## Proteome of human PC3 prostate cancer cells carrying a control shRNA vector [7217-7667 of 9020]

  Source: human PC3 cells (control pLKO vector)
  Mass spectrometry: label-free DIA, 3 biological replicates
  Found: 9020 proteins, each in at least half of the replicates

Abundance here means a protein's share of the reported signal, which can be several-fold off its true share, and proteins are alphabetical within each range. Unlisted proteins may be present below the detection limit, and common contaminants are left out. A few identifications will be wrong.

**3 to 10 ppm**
gene,accession,description
AASDH,Q4L235,Beta-alanine-activating enzyme
ABCA2,Q9BZC7,ATP-binding cassette sub-family A member 2
ABTB1,Q969K4,Ankyrin repeat and BTB/POZ domain-containing protein 1
ABTB2,Q8N961,Ankyrin repeat and BTB/POZ domain-containing protein 2
ACAD11,Q709F0,Acyl-CoA dehydrogenase family member 11
ACSM3,Q53FZ2,"Acyl-coenzyme A synthetase ACSM3, mitochondrial"
ADAM22,Q9P0K1,Disintegrin and metalloproteinase domain-containing protein 22
ADAT3,Q96EY9,Probable inactive tRNA-specific adenosine deaminase-like protein 3
ADGRG1,Q9Y653,Adhesion G-protein coupled receptor G1
ALAS1,P13196,"5-aminolevulinate synthase, non-specific, mitochondrial"
ALG3,Q92685,"Dol-P-Man:Man(5)GlcNAc(2)-PP-Dol alpha-1,3-mannosyltransferase"
ALKBH7,Q9BT30,"Alpha-ketoglutarate-dependent dioxygenase alkB homolog 7, mitochondrial"
ALMS1,Q8TCU4,Centrosome-associated protein ALMS1
AMD1,P17707,S-adenosylmethionine decarboxylase proenzyme
ANKRD36C,Q5JPF3,Ankyrin repeat domain-containing protein 36C
ANTKMT,Q9BQD7,Adenine nucleotide translocase lysine N-methyltransferase
AP3M2,P53677,AP-3 complex subunit mu-2
APC,P25054,Adenomatous polyposis coli protein
APPBP2,Q92624,Amyloid protein-binding protein 2
ARHGAP19,Q14CB8,Rho GTPase-activating protein 19
ARHGAP23,Q9P227,Rho GTPase-activating protein 23
ARHGEF37,A1IGU5,Rho guanine nucleotide exchange factor 37
ARHGEF40,Q8TER5,Rho guanine nucleotide exchange factor 40
ARL13B,Q3SXY8,ADP-ribosylation factor-like protein 13B
ARL4A,P40617,ADP-ribosylation factor-like protein 4A
ARMC7,Q9H6L4,Armadillo repeat-containing protein 7
ARSK,Q6UWY0,Arylsulfatase K
ASH1L,Q9NR48,Histone-lysine N-methyltransferase ASH1L
ATAD2B,Q9ULI0,ATPase family AAA domain-containing protein 2B
ATF6B,Q99941,Cyclic AMP-dependent transcription factor ATF-6 beta
ATF7,P17544,Cyclic AMP-dependent transcription factor ATF-7
B3GNT2,Q9NY97,"N-acetyllactosaminide beta-1,3-N-acetylglucosaminyltransferase 2"
B3GNTL1,Q67FW5,Queuosine-tRNA galactosyltransferase
B4GALT4,O60513,"Beta-1,4-galactosyltransferase 4"
BACE1,P56817,Beta-secretase 1
BCL2L11,O43521,Bcl-2-like protein 11
BCOR,Q6W2J9,BCL-6 corepressor
BCORL1,Q5H9F3,BCL-6 corepressor-like protein 1
BMAL1,O00327,Basic helix-loop-helix ARNT-like protein 1
BMPR1A,P36894,Bone morphogenetic protein receptor type-1A
BRCA1,P38398,Breast cancer type 1 susceptibility protein
BRIP1,Q9BX63,Fanconi anemia group J protein
BRWD3,Q6RI45,Bromodomain and WD repeat-containing protein 3
BTBD10,Q9BSF8,BTB/POZ domain-containing protein 10
BTBD2,Q9BX70,BTB/POZ domain-containing protein 2
BTN3A3,O00478,Butyrophilin subfamily 3 member A3
C1GALT1C1,Q96EU7,C1GALT1-specific chaperone 1
C2orf76,Q3KRA6,UPF0538 protein C2orf76
C5orf24,Q7Z6I8,UPF0461 protein C5orf24
CA13,Q8N1Q1,Carbonic anhydrase 13
CASP10,Q92851,Caspase-10
CCBE1,Q6UXH8,Collagen and calcium-binding EGF domain-containing protein 1
CCDC28A,Q8IWP9,Coiled-coil domain-containing protein 28A
CCDC85B,Q15834,Coiled-coil domain-containing protein 85B
CCDC91,Q7Z6B0,Coiled-coil domain-containing protein 91
CCDC92,Q53HC0,Coiled-coil domain-containing protein 92
CCNB2,O95067,G2/mitotic-specific cyclin-B2
CCNT2,O60583,Cyclin-T2
CDC25B,P30305,M-phase inducer phosphatase 2
CDCA4,Q9BXL8,Cell division cycle-associated protein 4
CDK11A,Q9UQ88,Cyclin-dependent kinase 11A
CDK8,P49336,Cyclin-dependent kinase 8
CDKN1C,P49918,Cyclin-dependent kinase inhibitor 1C
CDKN2D,P55273,Cyclin-dependent kinase 4 inhibitor D
CENPM,Q9NSP4,Centromere protein M
CENPN,Q96H22,Centromere protein N
CEP104,O60308,Centrosomal protein of 104 kDa
CEP170B,Q9Y4F5,Centrosomal protein of 170 kDa protein B
CHSY3,Q70JA7,Chondroitin sulfate synthase 3
CLOCK,O15516,Circadian locomoter output cycles protein kaput
CLTRN,Q9HBJ8,Collectrin
CLUAP1,Q96AJ1,Clusterin-associated protein 1
CLYBL,Q8N0X4,"Citramalyl-CoA lyase, mitochondrial"
CMTR2,Q8IYT2,Cap-specific mRNA (nucleoside-2'-O-)-methyltransferase 2
CNKSR1,Q969H4,Connector enhancer of kinase suppressor of ras 1
CNKSR3,Q6P9H4,Connector enhancer of kinase suppressor of ras 3
CNOT6,Q9ULM6,CCR4-NOT transcription complex subunit 6
COQ4,Q9Y3A0,"Ubiquinone biosynthesis protein COQ4 homolog, mitochondrial"
CREBBP,Q92793,CREB-binding protein
CRLF3,Q8IUI8,Cytokine receptor-like factor 3
CRY1,Q16526,Cryptochrome-1
CSNK1G3,Q9Y6M4,Casein kinase I isoform gamma-3
CWC25,Q9NXE8,Pre-mRNA-splicing factor CWC25 homolog
DAAM1,Q9Y4D1,Disheveled-associated activator of morphogenesis 1
DAPP1,Q9UN19,Dual adapter for phosphotyrosine and 3-phosphotyrosine and 3-phosphoinositide
DENND5A,Q6IQ26,DENN domain-containing protein 5A
DGKD,Q16760,Diacylglycerol kinase delta
DHRS13,Q6UX07,Dehydrogenase/reductase SDR family member 13
DIP2C,Q9Y2E4,Disco-interacting protein 2 homolog C
DIXDC1,Q155Q3,Dixin
DMD,P11532,Dystrophin
DNAAF3,Q8N9W5,Dynein axonemal assembly factor 3
DNAJB9,Q9UBS3,DnaJ homolog subfamily B member 9
DNAJC14,Q6Y2X3,DnaJ homolog subfamily C member 14
DONSON,Q9NYP3,Protein downstream neighbor of Son
DPY19L4,Q7Z388,Probable C-mannosyltransferase DPY19L4
DTNB,O60941,Dystrobrevin beta
DYNC2I1,Q8WVS4,Cytoplasmic dynein 2 intermediate chain 1
DYNC2I2,Q96EX3,Cytoplasmic dynein 2 intermediate chain 2
DYNC2LI1,Q8TCX1,Cytoplasmic dynein 2 light intermediate chain 1
EDEM2,Q9BV94,ER degradation-enhancing alpha-mannosidase-like protein 2
EFNB2,P52799,Ephrin-B2
EMB,Q6PCB8,Embigin
ENDOV,Q8N8Q3,Endonuclease V
ENTPD2,Q9Y5L3,Ectonucleoside triphosphate diphosphohydrolase 2
EPB41L4B,Q9H329,Band 4.1-like protein 4B
EPC2,Q52LR7,Enhancer of polycomb homolog 2
EPHA5,P54756,Ephrin type-A receptor 5
EPHB6,O15197,Ephrin type-B receptor 6
ESAM,Q96AP7,Endothelial cell-selective adhesion molecule
ETV1,P50549,ETS translocation variant 1
ETV6,P41212,Transcription factor ETV6
EURL,Q9NYK6,Protein EURL homolog
EXTL2,Q9UBQ6,Exostosin-like 2
F2RL1,P55085,Proteinase-activated receptor 2
FAM110C,Q1W6H9,Protein FAM110C
FAM133B,Q5BKY9,Protein FAM133B
FAM135A,Q9P2D6,Protein FAM135A
FAM13A,O94988,Protein FAM13A
FAM169A,Q9Y6X4,Soluble lamin-associated protein of 75 kDa
FAM171A1,Q5VUB5,Protein FAM171A1
FAM200C,Q8IZ13,Protein FAM200C
FAM3A,P98173,Protein FAM3A
FANCA,O15360,Fanconi anemia group A protein
FANCB,Q8NB91,Fanconi anemia group B protein
FBN1,P35555,Fibrillin-1
FBXL19,Q6PCT2,F-box/LRR-repeat protein 19
FBXW8,Q8N3Y1,F-box/WD repeat-containing protein 8
FCHO1,O14526,F-BAR domain only protein 1
FERRY3,Q9NQ89,Ferry endosomal RAB5 effector complex subunit 3
FGD6,Q6ZV73,"FYVE, RhoGEF and PH domain-containing protein 6"
FICD,Q9BVA6,Protein adenylyltransferase FICD
FIGNL1,Q6PIW4,Fidgetin-like protein 1
FKBPL,Q9UIM3,FK506-binding protein-like
FNIP1,Q8TF40,Folliculin-interacting protein 1
FUOM,A2VDF0,Fucose mutarotase
FZD8,Q9H461,Frizzled-8
GANC,Q8TET4,Neutral alpha-glucosidase C
GAS2L1,Q99501,GAS2-like protein 1
GATA2,P23769,Endothelial transcription factor GATA-2
GATA6,Q92908,Transcription factor GATA-6
GEN1,Q17RS7,Flap endonuclease GEN homolog 1
GIGYF1,O75420,GRB10-interacting GYF protein 1
GJA1,P17302,Gap junction alpha-1 protein
GK5,Q6ZS86,Glycerol kinase 5
GLIPR1,P48060,Glioma pathogenesis-related protein 1
GMNN,O75496,Geminin
GNA14,O95837,Guanine nucleotide-binding protein subunit alpha-14
GORAB,Q5T7V8,RAB6-interacting golgin
GPR176,Q14439,G-protein coupled receptor 176
GSTO2,Q9H4Y5,Glutathione S-transferase omega-2
HDAC10,Q969S8,Polyamine deacetylase HDAC10
HEPHL1,Q6MZM0,Ferroxidase HEPHL1
HJURP,Q8NCD3,Holliday junction recognition protein
HMG20B,Q9P0W2,SWI/SNF-related matrix-associated actin-dependent regulator of chromatin subfamily E member 1-related
HOXA10,P31260,Homeobox protein Hox-A10
HRH1,P35367,Histamine H1 receptor
HSPA12A,O43301,Heat shock 70 kDa protein 12A
IDO1,P14902,"Indoleamine 2,3-dioxygenase 1"
IDS,P22304,Iduronate 2-sulfatase
IER2,Q9BTL4,Immediate early response gene 2 protein
IFI44L,Q53G44,Interferon-induced protein 44-like
IFNGR2,P38484,Interferon gamma receptor 2
IFT122,Q9HBG6,Intraflagellar transport protein 122 homolog
IL17RC,Q8NAC3,Interleukin-17 receptor C
ING2,Q9H160,Inhibitor of growth protein 2
ING3,Q9NXR8,Inhibitor of growth protein 3
INO80B,Q9C086,INO80 complex subunit B
IPP,Q9Y573,Actin-binding protein IPP
IQCJ-SCHIP1/SCHIP1,B3KU38,IQCJ-SCHIP1 readthrough transcript protein
IQGAP2,Q13576,Ras GTPase-activating-like protein IQGAP2
IRF2,P14316,Interferon regulatory factor 2
IRF5,Q13568,Interferon regulatory factor 5
IRF7,Q92985,Interferon regulatory factor 7
ITGB1BP1,O14713,Integrin beta-1-binding protein 1
JAK2,O60674,Tyrosine-protein kinase JAK2
JCAD,Q9P266,Junctional cadherin 5-associated protein
KANSL3,Q9P2N6,KAT8 regulatory NSL complex subunit 3
KAT14,Q9H8E8,Cysteine-rich protein 2-binding protein
KATNIP,O60303,Katanin-interacting protein
KCNK6,Q9Y257,Potassium channel subfamily K member 6
KCTD18,Q6PI47,BTB/POZ domain-containing protein KCTD18
KITLG,P21583,Kit ligand
KLF10,Q13118,Krueppel-like factor 10
KLF3,P57682,Krueppel-like factor 3
KLHDC8B,Q8IXV7,Kelch domain-containing protein 8B
KLHL12,Q53G59,Kelch-like protein 12
KLHL36,Q8N4N3,Kelch-like protein 36
KLHL8,Q9P2G9,Kelch-like protein 8
KXD1,Q9BQD3,KxDL motif-containing protein 1
L1CAM,P32004,Neural cell adhesion molecule L1
LAGE3,Q14657,EKC/KEOPS complex subunit LAGE3
LCOR,Q96JN0,Ligand-dependent corepressor
LGR4,Q9BXB1,Leucine-rich repeat-containing G-protein coupled receptor 4
LIPT1,Q9Y234,"Lipoyl amidotransferase LIPT1, mitochondrial"
LMBR1,Q8WVP7,Limb region 1 protein homolog
LRIF1,Q5T3J3,Ligand-dependent nuclear receptor-interacting factor 1
LRIG2,O94898,Leucine-rich repeats and immunoglobulin-like domains protein 2
LRMDA,Q9H2I8,Leucine-rich melanocyte differentiation-associated protein
LRRC28,Q86X40,Leucine-rich repeat-containing protein 28
LRRC42,Q9Y546,Leucine-rich repeat-containing protein 42
LRRC45,Q96CN5,Leucine-rich repeat-containing protein 45
LTBR,P36941,Tumor necrosis factor receptor superfamily member 3
LY75,O60449,Lymphocyte antigen 75
MAN2B2,Q9Y2E5,Epididymis-specific alpha-mannosidase
MANBA,O00462,Beta-mannosidase
MANSC1,Q9H8J5,MANSC domain-containing protein 1
MAP2K7,O14733,Dual specificity mitogen-activated protein kinase kinase 7
MAP9,Q49MG5,Microtubule-associated protein 9
MAPK12,P53778,Mitogen-activated protein kinase 12
MAPK6,Q16659,Mitogen-activated protein kinase 6
MAST1,Q9Y2H9,Microtubule-associated serine/threonine-protein kinase 1
MAST4,O15021,Microtubule-associated serine/threonine-protein kinase 4
MASTL,Q96GX5,Serine/threonine-protein kinase greatwall
MBLAC1,A4D2B0,Metallo-beta-lactamase domain-containing protein 1
MBTD1,Q05BQ5,MBT domain-containing protein 1
MBTPS2,O43462,Membrane-bound transcription factor site-2 protease
MDK,P21741,Midkine
MED13L,Q71F56,Mediator of RNA polymerase II transcription subunit 13-like
MED21,Q13503,Mediator of RNA polymerase II transcription subunit 21
MED28,Q9H204,Mediator of RNA polymerase II transcription subunit 28
MED31,Q9Y3C7,Mediator of RNA polymerase II transcription subunit 31
METAP1D,Q6UB28,"Methionine aminopeptidase 1D, mitochondrial"
MFSD9,Q8NBP5,Major facilitator superfamily domain-containing protein 9
MGAT5,Q09328,"Alpha-1,6-mannosylglycoprotein 6-beta-N-acetylglucosaminyltransferase A"
MGRN1,O60291,E3 ubiquitin-protein ligase MGRN1
MITD1,Q8WV92,MIT domain-containing protein 1
MITF,O75030,Microphthalmia-associated transcription factor
MKS1,Q9NXB0,Tectonic-like complex member MKS1
MLH3,Q9UHC1,DNA mismatch repair protein Mlh3
MME,P08473,Neprilysin
MMS22L,Q6ZRQ5,Protein MMS22-like
MOB3C,Q70IA8,MOB kinase activator 3C
MOSPD1,Q9UJG1,Motile sperm domain-containing protein 1
MOSPD3,O75425,Motile sperm domain-containing protein 3
MPHOSPH6,Q99547,M-phase phosphoprotein 6
MPND,Q8N594,MPN domain-containing protein
MPV17L2,Q567V2,Mpv17-like protein 2
MRNIP,Q6NTE8,MRN complex-interacting protein
MRTFA,Q969V6,Myocardin-related transcription factor A
MSL1,Q68DK7,Male-specific lethal 1 homolog
MSL2,Q9HCI7,E3 ubiquitin-protein ligase MSL2
MTERF4,Q7Z6M4,"Transcription termination factor 4, mitochondrial"
MTF1,Q14872,Metal regulatory transcription factor 1
MTRF1L,Q9UGC7,"Peptide chain release factor 1-like, mitochondrial"
MTSS2,Q765P7,Protein MTSS 2
MYRF,Q9Y2G1,Myelin regulatory factor
N4BP2L2,Q92802,NEDD4-binding protein 2-like 2
NAB1,Q13506,NGFI-A-binding protein 1
NABP1,Q96AH0,SOSS complex subunit B2
NARF,Q9UHQ1,Nuclear prelamin A recognition factor
NCAPH2,Q6IBW4,Condensin-2 complex subunit H2
NDRG4,Q9ULP0,Protein NDRG4
NECTIN1,Q15223,Nectin-1
NEU3,Q9UQ49,Sialidase-3
NFATC2,Q13469,"Nuclear factor of activated T-cells, cytoplasmic 2"
NGRN,Q9NPE2,Neugrin
NMES1,Q9C002,Normal mucosa of esophagus-specific gene 1 protein
NPAT,Q14207,Protein NPAT
NPHP3,Q7Z494,Nephrocystin-3
NPRL2,Q8WTW4,GATOR1 complex protein NPRL2
NR2C1,P13056,Nuclear receptor subfamily 2 group C member 1
NRIP1,P48552,Nuclear receptor-interacting protein 1
NSD1,Q96L73,"Histone-lysine N-methyltransferase, H3 lysine-36 specific"
OIP5,O43482,Protein Mis18-beta
OSMR,Q99650,Oncostatin-M-specific receptor subunit beta
OTUB2,Q96DC9,Ubiquitin thioesterase OTUB2
PABIR2,Q7Z309,PABIR family member 2
PABPC5,Q96DU9,Polyadenylate-binding protein 5
PAG1,Q9NWQ8,Phosphoprotein associated with glycosphingolipid-enriched microdomains 1
PAX9,P55771,Paired box protein Pax-9
PCDH15,Q96QU1,Protocadherin-15
PCGF6,Q9BYE7,Polycomb group RING finger protein 6
PDE3A,Q14432,"cGMP-inhibited 3',5'-cyclic phosphodiesterase 3A"
PDE8A,O60658,"High affinity cAMP-specific and IBMX-insensitive 3',5'-cyclic phosphodiesterase 8A"
PDGFC,Q9NRA1,Platelet-derived growth factor C
PEX11G,Q96HA9,Peroxisomal membrane protein 11C
PEX12,O00623,Peroxisome assembly protein 12
PEX26,Q7Z412,Peroxisome assembly protein 26
PEX7,O00628,Peroxisomal targeting signal 2 receptor
PHF19,Q5T6S3,PHD finger protein 19
PHF21A,Q96BD5,PHD finger protein 21A
PHLPP1,O60346,PH domain leucine-rich repeat-containing protein phosphatase 1
PHLPP2,Q6ZVD8,PH domain leucine-rich repeat-containing protein phosphatase 2
PIAS3,Q9Y6X2,E3 SUMO-protein ligase PIAS3
PIGX,Q8TBF5,"GPI alpha-1,4-mannosyltransferase I, stabilizing subunit"
PKD2,Q13563,Polycystin-2
PLAAT3,P53816,Phospholipase A and acyltransferase 3
PLEKHH3,Q7Z736,Pleckstrin homology domain-containing family H member 3
POLI,Q9UNA4,DNA polymerase iota
POMT1,Q9Y6A1,Protein O-mannosyl-transferase 1
PPIL2,Q13356,RING-type E3 ubiquitin-protein ligase PPIL2
PPP1R11,O60927,E3 ubiquitin-protein ligase PPP1R11
PPP2R3C,Q969Q6,Serine/threonine-protein phosphatase 2A regulatory subunit B'' subunit gamma
PRDM2,Q13029,PR domain zinc finger protein 2
PRR14L,Q5THK1,Protein PRR14L
PRSS23,O95084,Serine protease 23
PRXL2C,Q7RTV5,Peroxiredoxin-like 2C
PSEN2,P49810,Presenilin-2
PSMC3IP,Q9P2W1,Homologous-pairing protein 2 homolog
PTOV1,Q86YD1,Prostate tumor-overexpressed gene 1 protein
PTPN13,Q12923,Tyrosine-protein phosphatase non-receptor type 13
PTPRE,P23469,Receptor-type tyrosine-protein phosphatase epsilon
PTPRG,P23470,Receptor-type tyrosine-protein phosphatase gamma
R3HCC1L,Q7Z5L2,Coiled-coil domain-containing protein R3HCC1L
R3HDM2,Q9Y2K5,R3H domain-containing protein 2
RAD18,Q9NS91,E3 ubiquitin-protein ligase RAD18
RBM18,Q96H35,Probable RNA-binding protein 18
RBM23,Q86U06,Probable RNA-binding protein 23
RC3H1,Q5TC82,Roquin-1
RC3H2,Q9HBD1,Roquin-2
RCAN3,Q9UKA8,Calcipressin-3
RCHY1,Q96PM5,RING finger and CHY zinc finger domain-containing protein 1
REEP2,Q9BRK0,Receptor expression-enhancing protein 2
REG4,Q9BYZ8,Regenerating islet-derived protein 4
REST,Q13127,RE1-silencing transcription factor
RGL3,Q3MIN7,Ral guanine nucleotide dissociation stimulator-like 3
RGPD8,O14715,RANBP2-like and GRIP domain-containing protein 8
RGS12,O14924,Regulator of G-protein signaling 12
RGS14,O43566,Regulator of G-protein signaling 14
RHOB,P62745,Rho-related GTP-binding protein RhoB
RNF10,Q8N5U6,E3 ubiquitin-protein ligase RNF10
RNF115,Q9Y4L5,E3 ubiquitin-protein ligase RNF115
RNF121,Q9H920,E3 ubiquitin ligase RNF121
RNF139,Q8WU17,E3 ubiquitin-protein ligase RNF139
RPP21,Q9H633,Ribonuclease P protein subunit p21
RPUSD4,Q96CM3,"Pseudouridylate synthase RPUSD4, mitochondrial"
RXRA,P19793,Retinoic acid receptor RXR-alpha
S1PR2,O95136,Sphingosine 1-phosphate receptor 2
SAT2,Q96F10,Thialysine N-epsilon-acetyltransferase
SCAND1,P57086,SCAN domain-containing protein 1
SECISBP2,Q96T21,Selenocysteine insertion sequence-binding protein 2
SELENOI,Q9C0D9,Ethanolaminephosphotransferase 1
SELENOS,Q9BQE4,Selenoprotein S
SEPHS2,Q99611,"Selenide, water dikinase 2"
SFMBT1,Q9UHJ3,Scm-like with four MBT domains protein 1
SGCE,O43556,Epsilon-sarcoglycan
SH3RF3,Q8TEJ3,E3 ubiquitin-protein ligase SH3RF3
SHANK2,Q9UPX8,SH3 and multiple ankyrin repeat domains protein 2
SHPRH,Q149N8,E3 ubiquitin-protein ligase SHPRH
SHROOM3,Q8TF72,Protein Shroom3
SINHCAF,Q9NP50,SIN3-HDAC complex-associated factor
SLC1A3,P43003,Excitatory amino acid transporter 1
SLC25A30,Q5SVS4,Kidney mitochondrial carrier protein 1
SLC29A3,Q9BZD2,Equilibrative nucleoside transporter 3
SLC2A13,Q96QE2,Proton myo-inositol cotransporter
SLC35C2,Q9NQQ7,Solute carrier family 35 member C2
SLC35E2B,P0CK96,Solute carrier family 35 member E2B
SLC38A7,Q9NVC3,Sodium-coupled neutral amino acid transporter 7
SLC4A4,Q9Y6R1,Electrogenic sodium bicarbonate cotransporter 1
SMPD2,O60906,Sphingomyelin phosphodiesterase 2
SMUG1,Q53HV7,Single-strand selective monofunctional uracil DNA glycosylase
SNAPC4,Q5SXM2,snRNA-activating protein complex subunit 4
SNCA,P37840,Alpha-synuclein
SP110,Q9HB58,Sp110 nuclear body protein
SP2,Q02086,Transcription factor Sp2
SPARC,P09486,SPARC
SPRY2,O43597,Protein sprouty homolog 2
SSH1,Q8WYL5,Protein phosphatase Slingshot homolog 1
SSX2IP,Q9Y2D8,Afadin- and alpha-actinin-binding protein
STAMBPL1,Q96FJ0,AMSH-like protease
STARD13,Q9Y3M8,StAR-related lipid transfer protein 13
STAT6,P42226,Signal transducer and activator of transcription 6
STK11,Q15831,Serine/threonine-protein kinase STK11
STK17B,O94768,Serine/threonine-protein kinase 17B
STRIP2,Q9ULQ0,Striatin-interacting protein 2
SYT1,P21579,Synaptotagmin-1
TASP1,Q9H6P5,Threonine aspartase 1
TATDN2,Q93075,3'-5' RNA nuclease TATDN2
TATDN3,Q17R31,Deoxyribonuclease TATDN3
TBC1D12,O60347,TBC1 domain family member 12
TBC1D16,Q8TBP0,TBC1 domain family member 16
TBC1D31,Q96DN5,TBC1 domain family member 31
TCP11L2,Q8N4U5,T-complex protein 11-like protein 2
TENT2,Q6PIY7,Poly(A) RNA polymerase GLD2
TFPI,P10646,Tissue factor pathway inhibitor
TGS1,Q96RS0,Trimethylguanosine synthase
THUMPD2,Q9BTF0,U6 snRNA (guanine-N(2))-methyltransferase THUMPD2
TIFA,Q96CG3,TRAF-interacting protein with FHA domain-containing protein A
TM2D3,Q9BRN9,TM2 domain-containing protein 3
TMEM115,Q12893,Transmembrane protein 115
TMEM132A,Q24JP5,Transmembrane protein 132A
TMEM134,Q9H6X4,Transmembrane protein 134
TMEM141,Q96I45,Transmembrane protein 141
TMEM186,Q96B77,Transmembrane protein 186
TMEM222,Q9H0R3,Transmembrane protein 222
TMEM242,Q9NWH2,Transmembrane protein 242
TMEM68,Q96MH6,DGAT1/2-independent enzyme synthesizing storage lipids
TNFAIP3,P21580,Tumor necrosis factor alpha-induced protein 3
TNFAIP8L1,Q8WVP5,Tumor necrosis factor alpha-induced protein 8-like protein 1
TNFRSF6B,O95407,Tumor necrosis factor receptor superfamily member 6B
TNS4,Q8IZW8,Tensin-4
TOPBP1,Q92547,DNA topoisomerase 2-binding protein 1
TOPORS,Q9NS56,E3 ubiquitin-protein ligase Topors
TOR3A,Q9H497,Torsin-3A
TP53I11,O14683,Tumor protein p53-inducible protein 11
TRAF3,Q13114,TNF receptor-associated factor 3
TRAK2,O60296,Trafficking kinesin-binding protein 2
TRIM13,O60858,E3 ubiquitin-protein ligase TRIM13
TRIM37,O94972,E3 ubiquitin-protein ligase TRIM37
TRMT44,Q8IYL2,Probable tRNA (uracil-O(2)-)-methyltransferase
TRNAU1AP,Q9NX07,tRNA selenocysteine 1-associated protein 1
TSC22D3,Q99576,TSC22 domain family protein 3
TSNARE1,Q96NA8,t-SNARE domain-containing protein 1
TTC12,Q9H892,Tetratricopeptide repeat protein 12
TTC8,Q8TAM2,Tetratricopeptide repeat protein 8
TUBE1,Q9UJT0,Tubulin epsilon chain
TXNRD3,Q86VQ6,Thioredoxin reductase 3
UBALD1,Q8TB05,UBA-like domain-containing protein 1
UBE2J1,Q9Y385,Ubiquitin-conjugating enzyme E2 J1
UBE2Q2,Q8WVN8,Ubiquitin-conjugating enzyme E2 Q2
UBL3,O95164,Ubiquitin-like protein 3
UBN1,Q9NPG3,Ubinuclein-1
ULBP1,Q9BZM6,UL16-binding protein 1
ULK1,O75385,Serine/threonine-protein kinase ULK1
UNC13D,Q70J99,Protein unc-13 homolog D
UNKL,Q9H9P5,Putative E3 ubiquitin-protein ligase UNKL
UQCC6,Q69YU5,Ubiquinol-cytochrome c reductase complex assembly factor 6
USP20,Q9Y2K6,Ubiquitin carboxyl-terminal hydrolase 20
VEGFA,P15692,"Vascular endothelial growth factor A, long form"
VPS13B,Q7Z7G8,Intermembrane lipid transfer protein VPS13B
VRK2,Q86Y07,Serine/threonine-protein kinase VRK2
VSTM2L,Q96N03,V-set and transmembrane domain-containing protein 2-like protein
WDFY2,Q96P53,WD repeat and FYVE domain-containing protein 2
WWOX,Q9NZC7,WW domain-containing oxidoreductase
XPR1,Q9UBH6,Solute carrier family 53 member 1
XRCC3,O43542,DNA repair protein XRCC3
ZBTB2,Q8N680,Zinc finger and BTB domain-containing protein 2
ZBTB4,Q9P1Z0,Zinc finger and BTB domain-containing protein 4
ZC3H6,P61129,Zinc finger CCCH domain-containing protein 6
ZFP36L2,P47974,mRNA decay activator protein ZFP36L2
ZFP64,Q9NTW7,Zinc finger protein 64
ZFX,P17010,Zinc finger X-chromosomal protein
ZHX1,Q9UKY1,Zinc fingers and homeoboxes protein 1
ZHX2,Q9Y6X8,Zinc fingers and homeoboxes protein 2
ZKSCAN4,Q969J2,Zinc finger protein with KRAB and SCAN domains 4
ZNF22,P17026,Zinc finger protein 22
ZNF250,P15622,Zinc finger protein 250
ZNF385D,Q9H6B1,Zinc finger protein 385D
ZNF430,Q9H8G1,Zinc finger protein 430
ZNF511,Q8NB15,Zinc finger protein 511
ZNF574,Q6ZN55,Zinc finger protein 574
ZNF587,Q96SQ5,Zinc finger protein 587
ZNF618,Q5T7W0,Zinc finger protein 618
ZNF644,Q9H582,Zinc finger protein 644
ZNF646,O15015,Zinc finger protein 646
ZNF773,Q6PK81,Zinc finger protein 773
ZNF791,Q3KP31,Zinc finger protein 791
ZNF8,P17098,Zinc finger protein 8
ZNF827,Q17R98,Zinc finger protein 827
ZNF91,Q05481,Zinc finger protein 91